## Flavobacterium johnsoniae Fjoh_2424 Membrane protein YfhO

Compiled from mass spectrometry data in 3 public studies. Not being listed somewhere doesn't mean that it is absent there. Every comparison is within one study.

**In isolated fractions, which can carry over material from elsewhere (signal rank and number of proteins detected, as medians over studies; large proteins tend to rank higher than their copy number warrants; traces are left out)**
- cultured cells, membranes — rank 280 of 1700 (2 studies, 140 to 420)
- cultured cells, soluble fraction — rank 400 of 2400 (1 study)
- cultured cells, outer membrane — rank 460 of 1800 (1 study)